Title: At3g19080, SWIB complex BAF60b domain-containing protein in Arabidopsis thaliana

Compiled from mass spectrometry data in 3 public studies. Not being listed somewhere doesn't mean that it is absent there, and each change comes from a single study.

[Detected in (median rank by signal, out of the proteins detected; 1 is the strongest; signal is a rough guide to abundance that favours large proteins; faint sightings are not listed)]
• whole plant [rank 3700 of 10000 (1 study)]
• seedling [rank 4000 of 5800 (1 study)]

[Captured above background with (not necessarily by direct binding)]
• biotin-labelled streptavidin pull-downs from transgenic Arabidopsis thaliana seedlings expressing nuclear TurboID-YFP | histone H2B-TurboID pull-down vs nuclear TurboID-YFP control | 5.8x (n=3)